Compounds released into the culture medium by the cyanobacterium Desmonostoc sp. PCC 7906

Spent medium from a culture of the filamentous, nitrogen-fixing cyanobacterium Desmonostoc sp. PCC 7906 was concentrated by solid-phase extraction and analysed by reverse-phase LC-MS/MS. The extract was part of a screen of cyanobacterial extracts for compounds that bind the protease chymotrypsin. Compounds were named by matching their fragment spectra to reference libraries, so only a small, library-covered subset of the released metabolites is captured.

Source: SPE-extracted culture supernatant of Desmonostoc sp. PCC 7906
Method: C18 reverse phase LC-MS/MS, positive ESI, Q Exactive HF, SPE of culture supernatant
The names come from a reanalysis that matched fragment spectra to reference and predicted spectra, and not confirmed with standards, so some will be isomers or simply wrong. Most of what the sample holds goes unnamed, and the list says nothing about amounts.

Biopterin
cyclo(Tyr-Pro)
Dihydroactinidiolide
Loliolide
Lumichrome

Loliolide and dihydroactinidiolide are breakdown products of carotenoids, and lumichrome comes from riboflavin degradation. The pterin biopterin and the diketopiperazine cyclo(Tyr-Pro) were also matched.